# Anks3 Ankyrin repeat and SAM domain-containing protein 3 in Rattus norvegicus

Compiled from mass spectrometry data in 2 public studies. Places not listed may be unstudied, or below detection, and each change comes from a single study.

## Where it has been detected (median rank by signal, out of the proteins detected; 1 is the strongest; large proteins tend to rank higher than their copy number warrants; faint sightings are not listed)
  INS-1E cells — #2900 of 10000 (1 study)

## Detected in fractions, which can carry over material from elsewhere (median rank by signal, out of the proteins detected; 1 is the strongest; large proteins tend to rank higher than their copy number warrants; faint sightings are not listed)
  INS-1E cells, cytoplasm — #1400 of 6800 (1 study)

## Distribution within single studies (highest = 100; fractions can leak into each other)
  fractions of INS-1E cells: cytoplasm 100, whole 34, nucleus 9

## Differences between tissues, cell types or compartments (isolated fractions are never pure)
  cytoplasm vs total lysate, in Rattus norvegicus INS-1E cells: 2.3x higher (n=3)
  nucleus vs total lysate, in Rattus norvegicus INS-1E cells: 3.8x lower (n=3)

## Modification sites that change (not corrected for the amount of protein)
  S2 and/or S5 phosphorylation (Q5M9H0): hyperosmotic stress vs untreated, in differentiated rat L6 myotubes: 1.8x lower (n=3)